**QDPR, Uncharacterized protein, Gallus gallus [Q5ZKQ2]**

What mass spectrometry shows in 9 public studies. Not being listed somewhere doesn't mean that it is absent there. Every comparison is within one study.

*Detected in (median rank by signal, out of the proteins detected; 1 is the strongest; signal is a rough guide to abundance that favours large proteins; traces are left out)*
liver	no. 490 of 3300 (2 studies, 390 to 580)
chondrogenic micromass culture	no. 740 of 5900 (1 study)
bursa of Fabricius (Gallus gallus with Reticuloendotheliosis virus)	no. 1300 of 5600 (1 study)
brain	no. 1600 of 6300 (1 study)
skeletal muscle	no. 670 of 1000 (1 study)
breast muscle	no. 780 of 1300 (1 study)
DT40 cells	no. 1900 of 5100 (2 studies, 1400 to 2500)
midbrain	no. 2300 of 5800 (1 study)

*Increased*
chondrogenic micromass cultures from chicken embryonic limb bud chondroprogenitor cells; day 15 vs day 1 of chondrogenic culture: 2.9x (n=3)
chondrogenic micromass cultures from chicken embryonic limb bud chondroprogenitor cells; day 6 vs day 1 of chondrogenic culture: 2.6x (n=3)